**X-prolyl aminopeptidase 1 (XPNPEP1), Equus caballus [A0A3Q2HIL7]**

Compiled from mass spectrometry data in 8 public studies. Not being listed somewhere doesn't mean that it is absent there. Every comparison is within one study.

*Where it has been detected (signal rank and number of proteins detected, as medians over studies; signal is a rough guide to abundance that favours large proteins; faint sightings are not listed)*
* myofibroblasts  rank 330 of 3200 (1 study)
* articular cartilage  rank 510 of 3000 (1 study)
* right atrium  rank 840 of 3900 (2 studies, 670 to 1000)
* left ventricle  rank 830 of 3600 (2 studies, 650 to 1000)
* endometrium  rank 690 of 2000 (1 study)
* left atrium  rank 850 of 3100 (3 studies, 740 to 1100)
* seminal plasma  rank 370 of 550 (1 study)
* right ventricle  rank 1100 of 4600 (1 study)
* common digital extensor tendon  rank 1400 of 3800 (1 study)
* deep digital flexor tendon  rank 1400 of 3900 (1 study)
* superficial digital flexor tendon  rank 1700 of 4600 (1 study)